**Fam107a Actin-associated protein FAM107A in Mus musculus**

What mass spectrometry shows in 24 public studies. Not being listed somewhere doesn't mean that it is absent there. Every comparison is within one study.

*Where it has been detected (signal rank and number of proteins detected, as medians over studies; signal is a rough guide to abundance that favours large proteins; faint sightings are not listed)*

* astrocytes	rank 2600 of 6200 (1 study)
* cerebellum	rank 3500 of 6900 (3 studies, 3000 to 4000)
* hippocampus	rank 3600 of 6700 (5 studies, 1700 to 4600)
* prefrontal cortex	rank 3800 of 6400 (1 study)
* brain	rank 4400 of 7600 (7 studies, 2700 to 5800)
* cerebral cortex	rank 4500 of 7200 (3 studies, 3800 to 5200)
* kidney	rank 4800 of 8300 (2 studies, 4100 to 5500)
* striatum	rank 5000 of 8300 (2 studies, 4700 to 5400)
* liver	rank 6200 of 11000 (1 study)
* thalamus	rank 6000 of 8800 (1 study)

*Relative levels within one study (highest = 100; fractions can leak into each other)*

* brain 100, kidney 45, liver 32

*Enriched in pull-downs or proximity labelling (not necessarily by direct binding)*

* streptavidin pull-downs of biotinylated proteins from cortex of adult mice with astrocyte-specific AAV expression; astrocyte TurboID pull-down vs tdTomato control pull-down, both LPS-injected: quantified only in TurboID LPS (n=3)

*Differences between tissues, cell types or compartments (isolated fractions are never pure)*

* Mus musculus; kidney vs brain: 2.3-fold lower (n=2)
* Mus musculus; liver vs brain: 3.1-fold lower (n=2)